## Phosphoserine phosphatase (psph) in Danio rerio

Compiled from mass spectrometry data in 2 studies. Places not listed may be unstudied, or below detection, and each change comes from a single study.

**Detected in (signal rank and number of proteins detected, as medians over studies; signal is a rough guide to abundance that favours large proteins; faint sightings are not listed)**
PAC2 cells	rank 800 of 6400 (1 study)
larval trunk	rank 4700 of 6800 (1 study)

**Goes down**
day 28 (late stationary phase) vs day 4 (early exponential phase) — zebrafish PAC2 embryonic cell line cultured cells — 2x (n=3)
day 18 (early stationary phase) vs day 7 (mid-exponential phase) — zebrafish PAC2 embryonic cell line cultured cells — 1.6x (n=3)